Drosophila melanogaster alphaTub84B Tubulin alpha-1 chain [P06603]

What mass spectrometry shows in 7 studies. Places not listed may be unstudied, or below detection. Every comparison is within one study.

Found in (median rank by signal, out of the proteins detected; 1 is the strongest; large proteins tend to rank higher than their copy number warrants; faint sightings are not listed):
testis | #5 of 5700 (1 study)
midgut | #12 of 1400 (2 studies, 9 to 16)
head | #22 of 4000 (2 studies, 21 to 24)
trachea | #23 of 700 (1 study)

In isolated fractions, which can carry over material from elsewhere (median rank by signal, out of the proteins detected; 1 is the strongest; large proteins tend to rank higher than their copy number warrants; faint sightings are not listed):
brain, mitochondria | #14 of 2000 (1 study)

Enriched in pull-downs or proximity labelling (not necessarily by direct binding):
NeutrAvidin pull-downs of biotinylated proteins from fat body of Drosophila melanogaster larvae 0 h after wing imaginal disc ablation | Golgi Mgat2-TurboID vs cytosolic V5-TurboID labeling | 2.2-fold (n=3)